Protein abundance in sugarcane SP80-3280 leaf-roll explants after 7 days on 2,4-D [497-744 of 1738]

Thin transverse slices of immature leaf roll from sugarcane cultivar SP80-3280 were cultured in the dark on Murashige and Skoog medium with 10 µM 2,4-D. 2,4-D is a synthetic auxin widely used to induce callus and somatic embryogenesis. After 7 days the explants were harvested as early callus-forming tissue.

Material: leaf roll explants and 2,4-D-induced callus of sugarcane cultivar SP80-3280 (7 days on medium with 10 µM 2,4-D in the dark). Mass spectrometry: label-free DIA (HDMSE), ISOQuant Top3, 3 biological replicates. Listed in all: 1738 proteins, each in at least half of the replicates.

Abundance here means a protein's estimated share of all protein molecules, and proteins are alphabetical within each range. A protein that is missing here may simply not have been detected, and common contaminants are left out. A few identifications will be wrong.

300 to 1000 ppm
{"Gene or accession": "Sspon.01G0000280-1A", "Name": "tubulin beta-2 chain"}
{"Gene or accession": "Sspon.01G0001680-1A", "Name": "ADP,ATP carrier protein 1, mitochondrial-like"}
{"Gene or accession": "Sspon.01G0003180-1A", "Name": "DEAD-box ATP-dependent RNA helicase 38"}
{"Gene or accession": "Sspon.01G0003310-1A", "Name": "1,2-dihydroxy-3-keto-5-methylthiopentene dioxygenase 2"}
{"Gene or accession": "Sspon.01G0004170-1A", "Name": "adenylosuccinate synthetase 1, chloroplastic"}
{"Gene or accession": "Sspon.01G0004230-3D", "Name": "Multiple organellar RNA editing factor 8, chloroplastic/mitochondrial"}
{"Gene or accession": "Sspon.01G0005630-1A", "Name": "mitochondrial outer membrane protein porin 5"}
{"Gene or accession": "Sspon.01G0006430-2B", "Name": "NHP2-like protein 1"}
{"Gene or accession": "Sspon.01G0006450-1A", "Name": "Small nuclear ribonucleoprotein SmD3b-like"}
{"Gene or accession": "Sspon.01G0008160-1A", "Name": "acetate/butyrate--CoA ligase AAE7, peroxisomal-like"}
{"Gene or accession": "Sspon.01G0008860-2B", "Name": "ricin B-like lectin R40G2"}
{"Gene or accession": "Sspon.01G0008890-2B", "Name": "2,3-bisphosphoglycerate-independent phosphoglycerate mutase-like"}
{"Gene or accession": "Sspon.01G0008940-3D", "Name": "ABC transporter I family member 6, chloroplastic"}
{"Gene or accession": "Sspon.01G0009770-1A", "Name": "probable nucleolar protein 5-2"}
{"Gene or accession": "Sspon.01G0009840-1A", "Name": "nucleolar protein NOP56-like protein"}
{"Gene or accession": "Sspon.01G0012990-1A", "Name": "pyruvate, phosphate dikinase 2-like isoform X1"}
{"Gene or accession": "Sspon.01G0013340-1A", "Name": "putative glutathione S-transferase GSTU6"}
{"Gene or accession": "Sspon.01G0013410-2P", "Name": "probable glutathione S-transferase GSTU6"}
{"Gene or accession": "Sspon.01G0013420-2B", "Name": "glutathione S-transferase L2, chloroplastic-like"}
{"Gene or accession": "Sspon.01G0014170-2D", "Name": "expansin-B4"}
{"Gene or accession": "Sspon.01G0014190-1A", "Name": "RNA-binding KH domain-containing protein PEPPER"}
{"Gene or accession": "Sspon.01G0014350-1P", "Name": "probable histone H2AXb"}
{"Gene or accession": "Sspon.01G0016990-1A", "Name": "40S ribosomal protein S7"}
{"Gene or accession": "Sspon.01G0018000-1A", "Name": "GDP-mannose 3,5-epimerase 1"}
{"Gene or accession": "Sspon.01G0019170-3C", "Name": "nucleolin 2-like"}
{"Gene or accession": "Sspon.01G0020770-1A", "Name": "Monothiol glutaredoxin-S11"}
{"Gene or accession": "Sspon.01G0021320-1T", "Name": "heat shock 70 kDa protein, mitochondrial-like"}
{"Gene or accession": "Sspon.01G0022650-2B", "Name": "lysine--tRNA ligase"}
{"Gene or accession": "Sspon.01G0024520-3C", "Name": "5-methyltetrahydropteroyltriglutamate--homocysteine methyltransferase 1"}
{"Gene or accession": "Sspon.01G0025470-2B", "Name": "stromal 70 kDa heat shock-related protein, chloroplastic"}
{"Gene or accession": "Sspon.01G0025920-4D", "Name": "beta-glucosidase 7"}
{"Gene or accession": "Sspon.01G0026180-1A", "Name": "microsomal glutathione S-transferase 3-like"}
{"Gene or accession": "Sspon.01G0026820-1A", "Name": "coatomer subunit alpha-3"}
{"Gene or accession": "Sspon.01G0027400-1A", "Name": "glutamate decarboxylase 1"}
{"Gene or accession": "Sspon.01G0028490-1A", "Name": "60S ribosomal protein L13a-4"}
{"Gene or accession": "Sspon.01G0028910-1A", "Name": "glucose-6-phosphate isomerase, cytosolic"}
{"Gene or accession": "Sspon.01G0029440-1A", "Name": "inosine-5'-monophosphate dehydrogenase"}
{"Gene or accession": "Sspon.01G0030300-2B", "Name": "thioredoxin H-type 5"}
{"Gene or accession": "Sspon.01G0030710-2P", "Name": "Cytochrome b-c1 complex subunit 7"}
{"Gene or accession": "Sspon.01G0030800-1A", "Name": "predicted protein"}
{"Gene or accession": "Sspon.01G0031190-1A", "Name": "leucine aminopeptidase"}
{"Gene or accession": "Sspon.01G0031940-3D", "Name": "actin-3"}
{"Gene or accession": "Sspon.01G0032970-2D", "Name": "26S proteasome non-ATPase regulatory subunit 12 homolog A-like"}
{"Gene or accession": "Sspon.01G0036320-1B", "Name": "allene oxide synthase 2"}
{"Gene or accession": "Sspon.01G0037280-2C", "Name": "V-type proton ATPase subunit a3"}
{"Gene or accession": "Sspon.01G0037570-1B", "Name": "methyl-CpG-binding domain-containing protein 11"}
{"Gene or accession": "Sspon.01G0040550-2C", "Name": "probable indole-3-acetic acid-amido synthetase GH3.8"}
{"Gene or accession": "Sspon.01G0040760-2C", "Name": "cysteine proteinase inhibitor 8-like"}
{"Gene or accession": "Sspon.01G0052770-1C", "Name": "probable LL-diaminopimelate aminotransferase, chloroplastic"}
{"Gene or accession": "Sspon.02G0000460-1A", "Name": "ubiquitin-activating enzyme E1 3 isoform X2"}
{"Gene or accession": "Sspon.02G0001270-2D", "Name": "stress-related protein"}
{"Gene or accession": "Sspon.02G0001870-3C", "Name": "Protein transport protein SEC31 homolog B"}
{"Gene or accession": "Sspon.02G0005080-1P", "Name": "eukaryotic translation initiation factor 2 gamma subunit"}
{"Gene or accession": "Sspon.02G0005730-1P", "Name": "Universal stress protein PHOS34"}
{"Gene or accession": "Sspon.02G0006030-3C", "Name": "probable histone H2A.2"}
{"Gene or accession": "Sspon.02G0006700-2C", "Name": "Reactive Intermediate Deaminase A, chloroplastic"}
{"Gene or accession": "Sspon.02G0007310-1A", "Name": "Nucleoside diphosphate kinase 1"}
{"Gene or accession": "Sspon.02G0011690-2B", "Name": "eukaryotic translation initiation factor 3 subunit C"}
{"Gene or accession": "Sspon.02G0011960-1A", "Name": "Complex of Hsp90 N-terminal and Sgt1 CS domain"}
{"Gene or accession": "Sspon.02G0012680-1A", "Name": "peroxidase 17"}
{"Gene or accession": "Sspon.02G0012850-3C", "Name": "glutathione transferase GST 23"}
{"Gene or accession": "Sspon.02G0013570-1A", "Name": "Protein disulfide isomerase-like 2-3"}
{"Gene or accession": "Sspon.02G0013850-1A", "Name": "cysteine proteinase 2"}
{"Gene or accession": "Sspon.02G0013900-2C", "Name": "aldehyde dehydrogenase family 7 member A1"}
{"Gene or accession": "Sspon.02G0016040-1P", "Name": "Hypersensitive-induced response protein 1"}
{"Gene or accession": "Sspon.02G0016080-1A", "Name": "ribosomal protein L35A"}
{"Gene or accession": "Sspon.02G0018830-1A", "Name": "Structure and catalytic mechanism of monodehydroascorbate reductase, MDHAR, from Oryza sativa L. japonica"}
{"Gene or accession": "Sspon.02G0021530-1A", "Name": "calreticulin isoform X1"}
{"Gene or accession": "Sspon.02G0022690-1A", "Name": "coatomer subunit gamma-2"}
{"Gene or accession": "Sspon.02G0023380-1A", "Name": "60S ribosomal protein L4-1-like"}
{"Gene or accession": "Sspon.02G0025220-1A", "Name": "farnesyl pyrophosphate synthase"}
{"Gene or accession": "Sspon.02G0025520-2B", "Name": "T-complex protein 1 subunit epsilon"}
{"Gene or accession": "Sspon.02G0025580-1T", "Name": "probable aldo-keto reductase 3"}
{"Gene or accession": "Sspon.02G0026030-1A", "Name": "eukaryotic translation initiation factor 5A-1/2"}
{"Gene or accession": "Sspon.02G0027260-1T", "Name": "40S ribosomal protein S9-2-like"}
{"Gene or accession": "Sspon.02G0028010-1A", "Name": "bifunctional 3-dehydroquinate dehydratase/shikimate dehydrogenase, chloroplastic isoform X3"}
{"Gene or accession": "Sspon.02G0028960-3C", "Name": "translocon-associated protein beta (TRAPB) family protein"}
{"Gene or accession": "Sspon.02G0029040-1A", "Name": "Importin subunit beta-1"}
{"Gene or accession": "Sspon.02G0029860-2B", "Name": "serine hydroxymethyltransferase 4-like"}
{"Gene or accession": "Sspon.02G0032500-3C", "Name": "acetyl-CoA acetyltransferase, cytosolic 1-like"}
{"Gene or accession": "Sspon.02G0032750-2C", "Name": "GTP-binding protein SAR1A-like"}
{"Gene or accession": "Sspon.02G0032960-1B", "Name": "T-complex protein 1 subunit zeta 1"}
{"Gene or accession": "Sspon.02G0032960-2C", "Name": "T-complex protein 1 subunit zeta 1"}
{"Gene or accession": "Sspon.02G0033350-1B", "Name": "gamma carbonic anhydrase 2, mitochondrial"}
{"Gene or accession": "Sspon.02G0034270-1B", "Name": "40S ribosomal protein S3a"}
{"Gene or accession": "Sspon.02G0036200-1B", "Name": "chlorophyll a-b binding protein 1, chloroplastic"}
{"Gene or accession": "Sspon.02G0040990-1B", "Name": "Eukaryotic translation initiation factor 3 subunit E"}
{"Gene or accession": "Sspon.02G0042810-1B", "Name": "serine carboxypeptidase 2-like"}
{"Gene or accession": "Sspon.02G0052170-1C", "Name": "succinate dehydrogenase [ubiquinone] flavoprotein subunit, mitochondrial-like isoform X1"}
{"Gene or accession": "Sspon.02G0054580-1C", "Name": "unnamed protein product"}
{"Gene or accession": "Sspon.02G0058670-1D", "Name": "succinate dehydrogenase [ubiquinone] flavoprotein subunit, mitochondrial"}
{"Gene or accession": "Sspon.03G0001350-1A", "Name": "Fructokinase-1"}
{"Gene or accession": "Sspon.03G0001990-2D", "Name": "stearoyl-[acyl-carrier-protein] 9-desaturase 1, chloroplastic"}
{"Gene or accession": "Sspon.03G0002250-1A", "Name": "60S ribosomal protein L10a"}
{"Gene or accession": "Sspon.03G0003670-4D", "Name": "nonspecific lipid-transfer protein precursor"}
{"Gene or accession": "Sspon.03G0003720-2B", "Name": "tRNA-aminoacylation cofactor ARC1"}
{"Gene or accession": "Sspon.03G0004290-1A", "Name": "phosphoglycerate kinase, chloroplastic"}
{"Gene or accession": "Sspon.03G0007440-1A", "Name": "40S ribosomal protein S24-1-like"}
{"Gene or accession": "Sspon.03G0009210-2P", "Name": "ubiquitin-conjugating enzyme E2 36"}
{"Gene or accession": "Sspon.03G0009390-4D", "Name": "60S ribosomal protein L18a-like isoform X3"}
{"Gene or accession": "Sspon.03G0010210-1A", "Name": "malate dehydrogenase, mitochondrial"}
{"Gene or accession": "Sspon.03G0011050-1A", "Name": "calcium-dependent protein kinase 1"}
{"Gene or accession": "Sspon.03G0012830-2B", "Name": "ATP-dependent zinc metalloprotease FTSH 5, mitochondrial"}
{"Gene or accession": "Sspon.03G0013410-1A", "Name": "ubiquitin carboxyl-terminal hydrolase 6"}
{"Gene or accession": "Sspon.03G0013610-2B", "Name": "peroxidase 72"}
{"Gene or accession": "Sspon.03G0013810-1A", "Name": "NADH-cytochrome b5 reductase-like protein"}
{"Gene or accession": "Sspon.03G0014110-1A", "Name": "glutathione S-transferase 4"}
{"Gene or accession": "Sspon.03G0014720-1A", "Name": "protein disulfide isomerase-like 2-2"}
{"Gene or accession": "Sspon.03G0014720-3C", "Name": "protein disulfide isomerase-like 2-2"}
{"Gene or accession": "Sspon.03G0014760-1A", "Name": "GTP-binding protein SAR1A"}
{"Gene or accession": "Sspon.03G0014840-1A", "Name": "pyrophosphate-energized vacuolar membrane proton pump-like"}
{"Gene or accession": "Sspon.03G0016650-1A", "Name": "pyruvate kinase, cytosolic isozyme"}
{"Gene or accession": "Sspon.03G0017510-1A", "Name": "GTP-binding protein SAR1A"}
{"Gene or accession": "Sspon.03G0017690-1A", "Name": "T-complex protein 1 subunit beta"}
{"Gene or accession": "Sspon.03G0017910-2B", "Name": "cysteine synthase-like"}
{"Gene or accession": "Sspon.03G0018970-1A", "Name": "fructose-bisphosphate aldolase 3, chloroplastic"}
{"Gene or accession": "Sspon.03G0020230-1A", "Name": "Octicosapeptide/Phox/Bem1p family protein"}
{"Gene or accession": "Sspon.03G0021100-2C", "Name": "Serine carboxypeptidase-like 27"}
{"Gene or accession": "Sspon.03G0021880-4D", "Name": "phospholipase D alpha 1"}
{"Gene or accession": "Sspon.03G0022020-1P", "Name": "Ubiquitin carboxyl-terminal hydrolase 14-like"}
{"Gene or accession": "Sspon.03G0022180-1P", "Name": "eukaryotic translation initiation factor 3 subunit M-like"}
{"Gene or accession": "Sspon.03G0022790-2B", "Name": "mitochondrial-processing peptidase subunit alpha-like"}
{"Gene or accession": "Sspon.03G0024450-3C", "Name": "aspartate--tRNA ligase 2, cytoplasmic-like"}
{"Gene or accession": "Sspon.03G0024840-3C", "Name": "40S ribosomal protein S15a-1-like"}
{"Gene or accession": "Sspon.03G0025190-1A", "Name": "OB-fold nucleic acid binding domain containing protein"}
{"Gene or accession": "Sspon.03G0028270-1B", "Name": "selenium-binding protein 2-like"}
{"Gene or accession": "Sspon.03G0029670-1B", "Name": "fructose-bisphosphate aldolase, cytoplasmic isozyme"}
{"Gene or accession": "Sspon.03G0029970-1B", "Name": "vegetative incompatibility protein HET-E-1-like"}
{"Gene or accession": "Sspon.03G0031160-2C", "Name": "3-hydroxyisobutyryl-CoA hydrolase-like protein 5"}
{"Gene or accession": "Sspon.03G0032860-1B", "Name": "10-deacetylbaccatin III-10-O-acetyl transferase"}
{"Gene or accession": "Sspon.03G0034420-2C", "Name": "ATP-citrate synthase beta chain protein 1"}
{"Gene or accession": "Sspon.03G0035010-1B", "Name": "transcription factor Pur-alpha 1"}
{"Gene or accession": "Sspon.04G0000020-1A", "Name": "thioredoxin reductase NTRB"}
{"Gene or accession": "Sspon.04G0000870-1A", "Name": "alcohol dehydrogenase class-3"}
{"Gene or accession": "Sspon.04G0001360-1A", "Name": "pyrophosphate-energized vacuolar membrane proton pump-like"}
{"Gene or accession": "Sspon.04G0001470-2P", "Name": "aspartate aminotransferase, chloroplastic"}
{"Gene or accession": "Sspon.04G0001730-1A", "Name": "probable steroid-binding protein 3"}
{"Gene or accession": "Sspon.04G0002120-1A", "Name": "subtilisin-like protease SBT1.4"}
{"Gene or accession": "Sspon.04G0003150-1A", "Name": "PLAT domain-containing protein 3-like"}
{"Gene or accession": "Sspon.04G0004570-2B", "Name": "Retrotransposon protein Ty1-copia subclass"}
{"Gene or accession": "Sspon.04G0004940-1A", "Name": "Pyrophosphate--fructose 6-phosphate 1-phosphotransferase subunit alpha"}
{"Gene or accession": "Sspon.04G0005750-1A", "Name": "60S ribosomal protein L12-1"}
{"Gene or accession": "Sspon.04G0005910-3D", "Name": "Acetylornithine deacetylase"}
{"Gene or accession": "Sspon.04G0007070-1A", "Name": "GTP-binding protein YPTM2"}
{"Gene or accession": "Sspon.04G0008350-1A", "Name": "RAN GTPase-activating protein 2"}
{"Gene or accession": "Sspon.04G0008350-2C", "Name": "RAN GTPase-activating protein 2"}
{"Gene or accession": "Sspon.04G0009080-1A", "Name": "elongation factor Tu, chloroplastic"}
{"Gene or accession": "Sspon.04G0010540-1A", "Name": "probable glutathione S-transferase GSTF1"}
{"Gene or accession": "Sspon.04G0013020-1A", "Name": "Peroxisomal fatty acid beta-oxidation multifunctional protein"}
{"Gene or accession": "Sspon.04G0013370-1A", "Name": "ubiquitin-conjugating enzyme E2 variant 1C"}
{"Gene or accession": "Sspon.04G0013530-2D", "Name": "T-complex protein 1 subunit eta"}
{"Gene or accession": "Sspon.04G0014500-1A", "Name": "aspartate aminotransferase"}
{"Gene or accession": "Sspon.04G0014600-1A", "Name": "citrate synthase, glyoxysomal-like"}
{"Gene or accession": "Sspon.04G0014970-1A", "Name": "dihydrolipoyllysine-residue acetyltransferase component 3 of pyruvate dehydrogenase complex, mitochondrial-like"}
{"Gene or accession": "Sspon.04G0015030-3C", "Name": "aminopeptidase M1-A"}
{"Gene or accession": "Sspon.04G0015600-1A", "Name": "26S proteasome regulatory subunit S10B homolog B"}
{"Gene or accession": "Sspon.04G0015770-1A", "Name": "fumarylacetoacetase"}
{"Gene or accession": "Sspon.04G0015770-2C", "Name": "fumarylacetoacetase"}
{"Gene or accession": "Sspon.04G0017520-1A", "Name": "tubulin beta chain"}
{"Gene or accession": "Sspon.04G0018190-2B", "Name": "tyrosine-sulfated glycopeptide receptor 1-like"}
{"Gene or accession": "Sspon.04G0019560-2B", "Name": "3-isopropylmalate dehydratase large subunit"}
{"Gene or accession": "Sspon.04G0019860-1A", "Name": "NADP-dependent D-sorbitol-6-phosphate dehydrogenase"}
{"Gene or accession": "Sspon.04G0019890-4D", "Name": "putative arginine/serine-rich splicing factor"}
{"Gene or accession": "Sspon.04G0020900-1A", "Name": "L-lactate dehydrogenase"}
{"Gene or accession": "Sspon.04G0021450-1B", "Name": "DEAD-box ATP-dependent RNA helicase 34"}
{"Gene or accession": "Sspon.04G0022010-3P", "Name": "serine carboxypeptidase II-2"}
{"Gene or accession": "Sspon.04G0025950-2C", "Name": "Nuclear transport factor 2 (NTF2) family protein with RNA binding (RRM-RBD-RNP motifs) domain"}
{"Gene or accession": "Sspon.04G0030730-1C", "Name": "tubulin-folding cofactor A"}
{"Gene or accession": "Sspon.05G0000400-1A", "Name": "oxalate--CoA ligase"}
{"Gene or accession": "Sspon.05G0001560-1A", "Name": "Leucine--tRNA ligase, cytoplasmic"}
{"Gene or accession": "Sspon.05G0004990-1A", "Name": "fasciclin-like arabinogalactan protein 8"}
{"Gene or accession": "Sspon.05G0005600-1T", "Name": "probable phospholipid hydroperoxide glutathione peroxidase 6, mitochondrial"}
{"Gene or accession": "Sspon.05G0006640-1A", "Name": "salutaridine reductase-like"}
{"Gene or accession": "Sspon.05G0007010-1A", "Name": "phenylalanine ammonia-lyase"}
{"Gene or accession": "Sspon.05G0007530-1A", "Name": "polyadenylate-binding protein 2"}
{"Gene or accession": "Sspon.05G0007780-3D", "Name": "eukaryotic translation initiation factor-like"}
{"Gene or accession": "Sspon.05G0010450-3C", "Name": "NAD(P)-linked oxidoreductase superfamily protein"}
{"Gene or accession": "Sspon.05G0012560-1A", "Name": "dihydrolipoyllysine-residue succinyltransferase component of 2-oxoglutarate dehydrogenase complex"}
{"Gene or accession": "Sspon.05G0013190-1A", "Name": "eukaryotic translation initiation factor 3 subunit H"}
{"Gene or accession": "Sspon.05G0015490-1A", "Name": "Aconitate hydratase 3 mitochondrial"}
{"Gene or accession": "Sspon.05G0016310-1P", "Name": "xylanase inhibitor protein 1-like"}
{"Gene or accession": "Sspon.05G0017070-1A", "Name": "Alcohol dehydrogenase superfamily"}
{"Gene or accession": "Sspon.05G0018140-1A", "Name": "Dirigent protein 21"}
{"Gene or accession": "Sspon.05G0020120-1A", "Name": "Cytochrome b-c1 complex subunit 9"}
{"Gene or accession": "Sspon.05G0022470-1B", "Name": "beta-D-xylosidase 4"}
{"Gene or accession": "Sspon.05G0023900-1B", "Name": "Transcription factor bHLH111"}
{"Gene or accession": "Sspon.05G0031020-1C", "Name": "oxygen-dependent coproporphyrinogen-III oxidase, chloroplastic"}
{"Gene or accession": "Sspon.06G0000330-3C", "Name": "14-3-3-like protein GF14-A"}
{"Gene or accession": "Sspon.06G0000650-1P", "Name": "histone H2B.3"}
{"Gene or accession": "Sspon.06G0002990-2B", "Name": "glycine--tRNA ligase, mitochondrial 1-like"}
{"Gene or accession": "Sspon.06G0003280-1P", "Name": "Ankyrin repeat domain-containing protein 2A-like"}
{"Gene or accession": "Sspon.06G0004300-1A", "Name": "monodehydroascorbate reductase 4, cytosolic"}
{"Gene or accession": "Sspon.06G0004840-4P", "Name": "patatin-like protein 2"}
{"Gene or accession": "Sspon.06G0007580-2B", "Name": "pyrophosphate--fructose 6-phosphate 1-phosphotransferase subunit alpha-like"}
{"Gene or accession": "Sspon.06G0008900-1A", "Name": "3-hydroxyacyl-[acyl-carrier-protein] dehydratase FabZ-like"}
{"Gene or accession": "Sspon.06G0009170-3C", "Name": "26S proteasome non-ATPase regulatory subunit 8 homolog A"}
{"Gene or accession": "Sspon.06G0009570-1A", "Name": "Obg-like ATPase 1"}
{"Gene or accession": "Sspon.06G0009580-1A", "Name": "Obg-like ATPase 1"}
{"Gene or accession": "Sspon.06G0009750-3C", "Name": "polyphenol oxidase I, chloroplastic-like"}
{"Gene or accession": "Sspon.06G0010910-1A", "Name": "stomatin-like protein 2, mitochondrial"}
{"Gene or accession": "Sspon.06G0012450-1A", "Name": "MA3 DOMAIN-CONTAINING TRANSLATION REGULATORY FACTOR 1-like"}
{"Gene or accession": "Sspon.06G0012470-1A", "Name": "succinate dehydrogenase [ubiquinone] iron-sulfur subunit 1, mitochondrial isoform X1"}
{"Gene or accession": "Sspon.06G0018800-1A", "Name": "ATP-citrate synthase alpha chain protein 2"}
{"Gene or accession": "Sspon.06G0019020-3C", "Name": "glucan endo-1,3-beta-glucosidase-like"}
{"Gene or accession": "Sspon.06G0021820-1B", "Name": "aminopeptidase M1-B"}
{"Gene or accession": "Sspon.06G0024440-1B", "Name": "probable calcium-binding protein CML7"}
{"Gene or accession": "Sspon.06G0025030-1B", "Name": "probable glutathione S-transferase GSTU6"}
{"Gene or accession": "Sspon.06G0025490-1B", "Name": "thioredoxin reductase"}
{"Gene or accession": "Sspon.06G0027390-1P", "Name": "mRNA splicing factor1"}
{"Gene or accession": "Sspon.07G0000580-3C", "Name": "DEAD-box ATP-dependent RNA helicase 15-like isoform X2"}
{"Gene or accession": "Sspon.07G0003290-2D", "Name": "eukaryotic translation initiation factor 3 subunit F"}
{"Gene or accession": "Sspon.07G0004740-1A", "Name": "universal stress protein PHOS32-like"}
{"Gene or accession": "Sspon.07G0006600-2B", "Name": "Delta-1-pyrroline-5-carboxylate synthase B"}
{"Gene or accession": "Sspon.07G0007050-4D", "Name": "actin-1"}
{"Gene or accession": "Sspon.07G0007540-3C", "Name": "40S ribosomal protein S12"}
{"Gene or accession": "Sspon.07G0011030-1A", "Name": "mitochondrial dicarboxylate/tricarboxylate transporter DTC"}
{"Gene or accession": "Sspon.07G0011510-1P", "Name": "Heat shock 70 kDa protein 14"}
{"Gene or accession": "Sspon.07G0011520-1A", "Name": "Heat shock protein 4"}
{"Gene or accession": "Sspon.07G0011900-2B", "Name": "transketolase, chloroplastic"}
{"Gene or accession": "Sspon.07G0014260-3D", "Name": "glutamate--cysteine ligase A, chloroplastic"}
{"Gene or accession": "Sspon.07G0015750-2C", "Name": "subtilisin-chymotrypsin inhibitor-2B"}
{"Gene or accession": "Sspon.07G0016410-2B", "Name": "photosynthetic NDH subunit of lumenal location 5, chloroplastic"}
{"Gene or accession": "Sspon.07G0017060-2P", "Name": "2-isopropylmalate synthase A"}
{"Gene or accession": "Sspon.07G0018540-3C", "Name": "probable diaminopimelate decarboxylase, chloroplastic"}
{"Gene or accession": "Sspon.07G0020390-3D", "Name": "disease resistance protein RGA2-like isoform X1"}
{"Gene or accession": "Sspon.07G0028580-2C", "Name": "40S ribosomal protein S16"}
{"Gene or accession": "Sspon.07G0029580-2C", "Name": "40S ribosomal protein S10-1"}
{"Gene or accession": "Sspon.07G0031390-2D", "Name": "PLASMODESMATA CALLOSE-BINDING PROTEIN 2"}
{"Gene or accession": "Sspon.07G0032980-1P", "Name": "peroxidase 2-like"}
{"Gene or accession": "Sspon.07G0034060-2D", "Name": "Crystal structure of the Sorghum bicolor dhurrinase 1"}
{"Gene or accession": "Sspon.07G0037800-1D", "Name": "alanine--tRNA ligase"}
{"Gene or accession": "Sspon.07G0037810-1D", "Name": "Alanine--tRNA ligase"}
{"Gene or accession": "Sspon.08G0000150-1A", "Name": "2-oxoglutarate dehydrogenase, mitochondrial-like"}
{"Gene or accession": "Sspon.08G0000910-2C", "Name": "chitinase"}
{"Gene or accession": "Sspon.08G0002660-3C", "Name": "peroxidase 16-like"}
{"Gene or accession": "Sspon.08G0003190-2B", "Name": "cysteine protease Mir1"}
{"Gene or accession": "Sspon.08G0003610-4D", "Name": "60S ribosomal protein L27-3-like"}
{"Gene or accession": "Sspon.08G0005280-1A", "Name": "heterogeneous nuclear ribonucleoprotein 1"}
{"Gene or accession": "Sspon.08G0007750-1P", "Name": "peroxidase P7-like"}
{"Gene or accession": "Sspon.08G0008780-3C", "Name": "formate dehydrogenase 1, mitochondrial"}
{"Gene or accession": "Sspon.08G0011360-2B", "Name": "annexin D7"}
{"Gene or accession": "Sspon.08G0011560-1A", "Name": "peptidyl-prolyl cis-trans isomerase CYP40"}
{"Gene or accession": "Sspon.08G0013210-1A", "Name": "probable polygalacturonase"}
{"Gene or accession": "Sspon.08G0013970-1A", "Name": "caffeoyl-CoA 3-O-methyltransferase 1"}
{"Gene or accession": "Sspon.08G0014240-1A", "Name": "Acyl-coenzyme A oxidase"}
{"Gene or accession": "Sspon.08G0014550-1A", "Name": "GDSL esterase/lipase"}
{"Gene or accession": "Sspon.08G0014730-1P", "Name": "Proteasome subunit beta type-5-A-like"}
{"Gene or accession": "Sspon.08G0016550-1P", "Name": "probable aldo-keto reductase 2"}